**UBC23 – Probable ubiquitin-conjugating enzyme E2 23, Arabidopsis thaliana**

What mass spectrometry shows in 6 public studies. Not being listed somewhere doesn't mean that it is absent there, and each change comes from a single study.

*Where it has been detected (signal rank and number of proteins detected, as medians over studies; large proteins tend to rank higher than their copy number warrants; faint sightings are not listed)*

• seedling; no. 2900 of 5800 (3 studies, 1200 to 3300)
• whole plant; no. 7100 of 10000 (1 study)

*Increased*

• nitrogen starvation vs control with nitrogen [Arabidopsis thaliana Col-0 plants]: 1.7x (n=4)
• nitrogen starvation vs control with nitrogen, in atg5 knockout [Arabidopsis thaliana plants]: 1.8x (n=4)
• nitrogen starvation vs control with nitrogen, in atg7 knockout [Arabidopsis thaliana plants]: 2x (n=4)
• nitrogen starvation vs control with nitrogen, in atg8 nine-gene mutant [Arabidopsis thaliana plants]: 2x (n=4)

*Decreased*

• lon1-1 mutant vs wild type Col-0 [8-day-old dark-grown seedlings of Arabidopsis thaliana]: 1.6x (n=3)

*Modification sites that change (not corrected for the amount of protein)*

• S704 phosphorylation (Q9ZVX1): phosphite vs phosphate-starved [Arabidopsis thaliana suspension cell cultures]: 4.3x lower (n=3)